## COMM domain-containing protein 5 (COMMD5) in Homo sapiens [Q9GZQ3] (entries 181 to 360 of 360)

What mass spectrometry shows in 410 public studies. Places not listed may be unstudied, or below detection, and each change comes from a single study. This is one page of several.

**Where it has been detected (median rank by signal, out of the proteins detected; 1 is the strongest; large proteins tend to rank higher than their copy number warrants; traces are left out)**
- LS1034 cells: #4100 of 7900 (1 study)
- HT-1080 cells: #3800 of 6900 (2 studies, 2600 to 5100)
- iPSC-derived astrocytes (Homo sapiens with JC polyomavirus): #4000 of 7600 (1 study)
- hippocampus: #3300 of 5300 (1 study)
- brain microvascular endothelial cells: #3700 of 6500 (2 studies, 3500 to 4000)
- pancreas: #3700 of 6300 (2 studies, 3400 to 3900)
- OECM-1 cells: #3800 of 6700 (1 study)
- PLB-985 cells: #3600 of 5900 (1 study)
- gingival fibroblasts (Homo sapiens with Human alphaherpesvirus 1): #3300 of 5200 (1 study)
- tumor pericytes: #3500 of 5600 (1 study)
- JeKo-1 cells: #3500 of 5500 (1 study)
- pancreatic tumor: #4200 of 8200 (2 studies, 4100 to 4400)
- HEL cells: #3500 of 5500 (1 study)
- A549 cells (Homo sapiens with Severe acute respiratory syndrome coronavirus 2): #3600 of 6000 (2 studies, 2600 to 4600)
- HEK293T cells: #4000 of 7300 (15 studies, middle half 3600 to 4300)
- sperm: #3900 of 6800 (2 studies, 2800 to 5000)
- ME-1 cells: #3600 of 5800 (1 study)
- PANC-1 cells: #4200 of 7800 (3 studies, 3300 to 4300)
- GAMG cells: #4100 of 7400 (1 study)
- A375 cells: #3900 of 6800 (7 studies, 3800 to 5200)
- SK-MEL-28 cells: #4900 of 11000 (1 study)
- OCI-Ly1 cells: #4300 of 7900 (1 study)
- DKFZ-BT40 cells: #3600 of 5600 (1 study)
- OE33 cells: #3500 of 5500 (1 study)
- PC-3 cells: #4200 of 7500 (4 studies, 4000 to 4800)
- AGS cells: #3500 of 5300 (3 studies, 3400 to 4100)
- THP-1 cells (Homo sapiens with Semliki Forest virus): #3400 of 4900 (1 study)
- pancreatic neuroendocrine neoplasm: #4000 of 7000 (1 study)
- Calu-3 cells (Homo sapiens with Severe acute respiratory syndrome coronavirus 2): #4200 of 7500 (2 studies, 4100 to 4300)
- iPSC-derived myoblasts: #3700 of 5700 (1 study)
- MEG-01 cells: #4200 of 7400 (1 study)
- LP-1 cells: #4400 of 8100 (1 study)
- 2-cell embryo: #3800 of 6100 (1 study)
- A2780 cells: #4200 of 7600 (2 studies, 3900 to 4500)
- HepG2 cells: #4400 of 8200 (6 studies, 1300 to 5100)
- U-937 cells: #3900 of 6400 (3 studies, 3100 to 4200)
- HaCaT cells: #4600 of 9000 (2 studies, 4600 to 4700)
- LM2 cells: #4200 of 7400 (1 study)
- CD4+CCR6- T cells: #3500 of 5000 (1 study)
- A375R cells: #3700 of 5600 (1 study)
- organotypic epidermis: #4000 of 6700 (1 study)
- A431 cells: #3900 of 6200 (2 studies, 2500 to 5200)
- kidney tubules: #3500 of 5000 (1 study)
- choroid plexus organoids: #3900 of 6300 (1 study)
- prostate cancer cells: #4800 of 9600 (1 study)
- Jurkat cells: #4300 of 7500 (7 studies, 2300 to 5400)
- peripheral blood AML blasts: #3700 of 5500 (1 study)
- mesenchymal stem cells: #4300 of 7500 (1 study)
- iPSC-derived retinal pigment epithelium: #4300 of 7600 (1 study)
- GP2d cells: #4100 of 6700 (1 study)
- U1 cells (Homo sapiens with Human immunodeficiency virus 1): #4000 of 6400 (1 study)
- Mono-Mac-6 cells: #3900 of 6000 (1 study)
- NCI-H1568 cells: #4200 of 7200 (1 study)
- neural progenitor cells: #4300 of 7500 (2 studies, 4100 to 4600)
- Merkel cell carcinoma xenograft tumor (Homo sapiens with Mus musculus): #5200 of 11000 (1 study)
- ovarian clear cell carcinoma cells: #4000 of 6100 (1 study)
- K562 cells: #4200 of 7000 (7 studies, 2900 to 5200)
- induced hepatocytes: #3900 of 5900 (1 study)
- HCT116 cells: #4400 of 7400 (9 studies, middle half 3800 to 5500)
- peripheral blood mononuclear cells: #4100 of 6500 (2 studies, 3900 to 4400)
- H460 cells: #4200 of 6500 (1 study)
- Ewing sarcoma xenograft tumors (Homo sapiens with Mus musculus): #3800 of 5600 (1 study)
- differentiated neural progenitor cells: #4000 of 5900 (1 study)
- BT-474 cells: #4000 of 6100 (3 studies, 2100 to 4300)
- bone marrow plasma cells: #4000 of 5900 (1 study)
- SH-SY5Y cells: #4500 of 7500 (9 studies, middle half 4400 to 4700)
- HAP1 cells: #4100 of 6100 (2 studies, 2400 to 5700)
- KG-1 cells: #4100 of 6000 (1 study)
- colon organoids: #4500 of 7500 (1 study)
- enteroids: #4200 of 6300 (1 study)
- iPSC-derived cardiac cells: #4400 of 6800 (1 study)
- OCI-AML2 cells: #4100 of 6100 (1 study)
- LS180 cells: #5500 of 11000 (1 study)
- trophectoderm-like cells: #4900 of 8600 (1 study)
- iPSC-derived cardiomyocytes: #4300 of 6500 (3 studies, 2200 to 5500)
- MCF10A cells: #4600 of 7400 (3 studies, 2100 to 5000)
- HEK293 cells: #4700 of 7700 (15 studies, middle half 4200 to 5000)
- U251 cells: #4400 of 6600 (2 studies, 3500 to 5300)
- pericytes (Homo sapiens with Human immunodeficiency virus 1 with Severe acute respiratory syndrome coronavirus 2): #4400 of 6500 (1 study)
- CD34+ hematopoietic stem/progenitor cells: #4500 of 7000 (1 study)
- pericytes (Homo sapiens with Severe acute respiratory syndrome coronavirus 2): #4400 of 6500 (1 study)
- QBI-293 cells: #4500 of 7000 (1 study)
- iPSC-derived neuronal cells: #4800 of 7600 (1 study)
- liver metastasis: #4600 of 7000 (1 study)
- cancer cell lines: #4700 of 7300 (1 study)
- RCC4 cells: #4400 of 6300 (1 study)
- white matter: #4600 of 6900 (1 study)
- CD8+ CAR-T cells: #4400 of 6400 (1 study)
- LX-2 cells: #4800 of 7300 (2 studies, 4300 to 5200)
- MIA PaCa-2 cells: #4700 of 7000 (3 studies, 2300 to 5700)
- HEK293 Flp-In cells: #5200 of 8400 (1 study)
- iPSC-derived dopaminergic neurons: #5300 of 8800 (1 study)
- cultured cancer cells: #5200 of 8300 (1 study)
- TT cells: #5100 of 8100 (1 study)
- MEL202 R625G-DEG cells: #5100 of 7900 (1 study)
- induced neurons: #5000 of 7600 (3 studies, 4100 to 6500)
- LPS141 cells: #5200 of 8200 (1 study)
- SK-MEL-2 cells: #5100 of 8000 (1 study)
- induced pluripotent stem cells: #5200 of 8400 (2 studies, 4900 to 5600)
- SK-MEL-147 cells: #5100 of 8000 (1 study)
- valve interstitial cells: #5000 of 7600 (1 study)
- HFFF-TERT fibroblasts (Homo sapiens with human cytomegalovirus): #5000 of 7300 (1 study)
- placenta barrier model: #4900 of 7000 (1 study)
- NCI-H2030 cells: #5200 of 7900 (1 study)
- MD55A3 cells: #5100 of 7700 (1 study)
- embryoid bodies: #5000 of 7200 (1 study)
- HMy2.C1R cells: #5200 of 7700 (1 study)
- BLM cells: #5200 of 7700 (1 study)
- 1BR3-hTERT cells: #5100 of 7400 (1 study)
- Flp-In 293 cells: #5300 of 7700 (1 study)
- RC-K8 cells: #5400 of 7800 (1 study)
- SNU-C5 cells: #5600 of 8000 (1 study)
- D283 Med cells: #6100 of 9600 (1 study)
- SNU-C5 cells (Homo sapiens with Escherichia coli): #6000 of 9100 (1 study)
- embryonic stem cells: #6100 of 9300 (2 studies, 5700 to 6500)

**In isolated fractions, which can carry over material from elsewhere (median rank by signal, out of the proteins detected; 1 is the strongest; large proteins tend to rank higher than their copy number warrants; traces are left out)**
- A549 cells, late endosomes (Homo sapiens with Influenza A virus): #1700 of 7200 (1 study)
- A549 cells, early endosomes (Homo sapiens with Influenza A virus): #1800 of 7400 (1 study)
- IMR-90 cells, soluble fraction: #1900 of 7100 (1 study)
- engineered vascular tissue, soluble extract: #2400 of 8100 (1 study)

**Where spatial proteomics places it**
- cytosol: iNeurons

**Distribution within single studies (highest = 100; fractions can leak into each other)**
- thyroid cancer cells 100, pleura cancer cell lines 99, kidney cancer cell lines 92, skin cancer cell lines 72, down to biliary tract cancer cell lines 38
- foreskin fibroblasts 100, embryoid bodies 36, induced pluripotent stem cells 28
- foreskin fibroblasts 100, embryoid bodies 70, embryonic stem cells 48
- SKM-1 cells 100, U-937 cells 88, MOLM-13 cells 86, MM1 cells 84, down to SET-2 cells 26
- TALL-104 cells 100, COG-LL-355h cells 71, ALL-SIL cells 70, DND-41 cells 70, down to NALM-6 cells 20
- adipocytes 100, white adipose tissue 48, stromal vascular fraction 48
- fractions of MDA-MB-231 cells: blebbisomes 100, motile vesicles 99, large extracellular vesicles 27, small extracellular vesicles 24

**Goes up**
- PR8 virus with NS1 F103/M106 infection vs mock, in human A549 cells: 1.6x (n=6)
- osteogenic induction for 14 days vs growth medium (day 0), mock control cells, in human ASC/TERT1 adipose-derived mesenchymal stem cells carrying an empty vector: 1.6x (n=3)
- SARS-CoV-2 infection (24 h) vs mock, in human Calu-3 cells: 1.4x (n=3)
- embryoid body differentiation vs undifferentiated stem cells, in embryoid bodies differentiated from human H9 embryonic stem cells vs human H9 embryonic stem cells: 1.4x (n=3)
- embryoid body differentiation vs undifferentiated stem cells, in embryoid bodies differentiated from human HS980 embryonic stem cells vs human HS980 embryonic stem cells: 1.4x (n=3)
- chronic heat stress 39 °C for 4 days vs 37 °C, Hsp90α knockout, in human HEK293T cells: 1.5x (n=3)
- 14 days on 2D polystyrene vs day 0, in CD34-positive hematopoietic stem cells from mobilized peripheral blood of healthy donors, expanded in vitro: 1.6x (n=4)
- 14 days on 3D PDMS scaffolds vs day 0, in CD34-positive hematopoietic stem cells from mobilized peripheral blood of healthy donors, expanded in vitro: 1.5x (n=4)
- serum-free substitute vs fetal bovine serum at seeding, 1 week culture, in 3D spheroids of primary human hepatocytes: 1.5x (n=4)
- Inflachromene (5 days) vs untreated, in proliferative early-passage human IMR90 lung fibroblasts: 1.7x (n=3)
- induced hepatocytes vs iPSCs, both control, in induced hepatocytes differentiated from human iPSCs in culture vs human induced pluripotent stem cells: quantified only in iHep control (n=5)
- day 4 vs day 0 of neuronal differentiation, in H9 human embryonic stem cells differentiating into induced neurons by NGN2 induction: 2x (n=2)
- day 6 vs day 0 of neuronal differentiation, in H9 human embryonic stem cells differentiating into induced neurons by NGN2 induction: 2.3x (n=2)
- day 8 vs day 0 of neuronal differentiation, in H9 human embryonic stem cells differentiating into induced neurons by NGN2 induction: 2.2x (n=2)
- day 10 vs day 0 of neuronal differentiation, in H9 human embryonic stem cells differentiating into induced neurons by NGN2 induction: 2.2x (n=2)
- day 12 vs day 0 of neuronal differentiation, in H9 human embryonic stem cells differentiating into induced neurons by NGN2 induction: 2.2x (n=2)
- day 7 of neuronal induction vs undifferentiated iPSCs, in human iPSC-derived cells carrying doxycycline-inducible NGN2, cultured feeder-free: 2.5x (n=3)
- day 14 of neuronal induction vs undifferentiated iPSCs, in human iPSC-derived cells carrying doxycycline-inducible NGN2, cultured feeder-free: 2.5x (n=3)
- day 17 of differentiation vs day 0, in human induced pluripotent stem cells differentiated into keratinocytes in culture: 2.6x (n=5)
- day 11 of differentiation vs day 0 iPSCs, in human Ff-I01 iPSCs differentiated into hepatocyte-like cells in 2D culture: 1.3x (n=3)
- day 13 of differentiation vs day 0 iPSCs, in human Ff-I01 iPSCs differentiated into hepatocyte-like cells in 2D culture: 1.5x (n=3)
- day 21 of differentiation vs day 0 iPSCs, in human Ff-I01 iPSCs differentiated into hepatocyte-like cells in 2D culture: 1.8x (n=3)
- TGF-β1 (10 days) vs untreated, in human MCF10A cells: 1.3x (n=2)
- STARD7 shRNA knockdown vs control shRNA, in human MCF7 breast cancer cells: 1.5x (n=3)
- palbociclib (7 days) vs DMSO, serum-free medium for the last 24 h, in human MDA-MB-231 breast cancer cells: 1.3x (n=3)
- formalin-fixed paraffin-embedded vs fresh frozen preservation, in WHO grade I meningioma tumour tissue from patients: 2.4x (n=8)
- day 8 vs day 0 of neuronal induction, 2D culture, in human ReNcell neural stem cells differentiated into neurons: 1.4x (n=2)
- day 18 vs day 0 of neuronal induction, 2D culture, in human ReNcell neural stem cells differentiated into neurons: 1.5x (n=2)
- day 8 vs day 0 of neuronal induction, 3D culture, in human ReNcell neural stem cells differentiated into neurons: 1.3x (n=2)
- day 18 vs day 0 of neuronal induction, 3D culture, in human ReNcell neural stem cells differentiated into neurons: 1.3x (n=2)
- retinoic acid then retinoic acid plus TPA in 3% FBS for 6 days vs undifferentiated, in human SH-SY5Y neuroblastoma cells: 1.7x (n=3)
- 2 days after wounding vs 1 day after wounding, in full-thickness skin biopsies from leg wounds of healthy older adults: 1.7x (n=14)
- 7 days after wounding vs 1 day after wounding, in full-thickness skin biopsies from leg wounds of healthy older adults: 1.4x (n=14)
- DOT1L inhibitor plus EZH2 inhibitor vs DMSO, in human SU-DHL-6 diffuse large B cell lymphoma cells: 1.7x (n=4)
- etoposide-resistant WERI-ETOR vs parental WERI-RB1, in human WERI-RB1 retinoblastoma cells: 1.6x (n=5)

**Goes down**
- iPSC 201B7 vs parental dermal fibroblasts, in human induced pluripotent stem cells 201B7 vs human dermal fibroblasts HDF1388 in culture: 3.5x (n=3)
- apical-out suspension culture vs Matrigel culture, both in differentiation medium for 6 days, in human jejunal enteroids derived from adult stem cells: 1.6x (n=4)
- co-culture with neural progenitor cells vs spheroids alone, in human MCF-7 breast cancer cells FACS-sorted from 3D spheroids: 2x (n=4)
- interferon gamma (M1 polarisation) vs M-CSF-only control, in surface proteins of human monocyte-derived macrophages differentiated in culture from CD14+ blood monocytes: 2.1x (n=2)
- retinoic acid in 10% FBS for 6 days vs undifferentiated, in human SH-SY5Y neuroblastoma cells: 1.7x (n=3)
- TBXT-inhibiting DARPin D4 vs control DARPin E3_5, both with non-targeting sgRNA, in human UM-Chor1 chordoma cells expressing Cas9: 1.6x (n=3)
- reconditioning with whole blood vs decellularized, in tissue-engineered human veins: 2.3x (n=15)

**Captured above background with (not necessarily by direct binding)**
- late endosome/lysosome APEX2 (LAMTOR1) vs cytosolic APEX2 (NES), in streptavidin pull-downs of APEX2-biotinylated proteins from human HEK293T cells: 4.2x (n=3)
- Flag-UBL3 pull-down vs Flag empty vector, in anti-FLAG pull-downs from human MDA-MB-231 cells: quantified only in Flag-UBL3 (n=3)
- Flag-UBL3 pull-down vs Flag-UBL3 C113/114A mutant pull-down, in anti-FLAG pull-downs from human MDA-MB-231 cells: quantified only in Flag-UBL3 (n=3)

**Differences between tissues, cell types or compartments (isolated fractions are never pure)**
- primary adipocytes vs stromal vascular fraction, in Homo sapiens: 1.8x higher (n=7)
- nucleus vs cytosol, resting cells, in Homo sapiens CD4+ T cells: 3.1x lower (n=3)
- membrane/organelle fraction vs cytosol, resting cells, in Homo sapiens CD4+ T cells: 2.4x lower (n=3)
- fibroblasts vs iPSCs, in Homo sapiens: 3.3x higher (n=3)
- foreskin fibroblasts vs H9 embryonic stem cells, in Homo sapiens: 2.1x higher (n=3)
- liver sinusoidal endothelial cells vs hepatocytes, in Homo sapiens: 2.2x higher (n=3)
- MoVes vs small EVs, in extracellular vesicles from human MDA-MB-231 breast cancer cells: 4.3x higher (n=3)
- RKO cells vs iPSCs, in Homo sapiens: 1.7x higher (n=3)